**Rattus norvegicus Polr1b (DNA-directed RNA polymerase I subunit RPA2)**

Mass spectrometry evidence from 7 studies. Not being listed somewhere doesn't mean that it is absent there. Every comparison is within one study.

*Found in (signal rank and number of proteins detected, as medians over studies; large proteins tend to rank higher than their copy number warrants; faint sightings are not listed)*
• R28 cells [rank 790 of 4200 (1 study)]
• heart primordium [rank 2200 of 7200 (1 study)]
• RCS cells [rank 1900 of 3400 (1 study)]
• primitive heart tube [rank 3000 of 7100 (1 study)]
• INS-1 832/13 cells [rank 2000 of 3200 (1 study)]
• cultured neuronal cells [rank 3400 of 6300 (1 study)]
• INS-1E cells [rank 5000 of 10000 (1 study)]
• NR8383 cells [rank 4000 of 6000 (1 study)]

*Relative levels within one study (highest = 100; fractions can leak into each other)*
• fractions of INS-1E cells: membranes 100, whole 41, nucleus 23, cytoplasm 23

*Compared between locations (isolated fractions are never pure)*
• cytoplasm vs total lysate [Rattus norvegicus INS-1E cells]: 2.1× lower (n=3)
• membrane fraction vs total lysate [Rattus norvegicus INS-1E cells]: 1.8× higher (n=3)
• nucleus vs total lysate [Rattus norvegicus INS-1E cells]: 1.8× lower (n=3)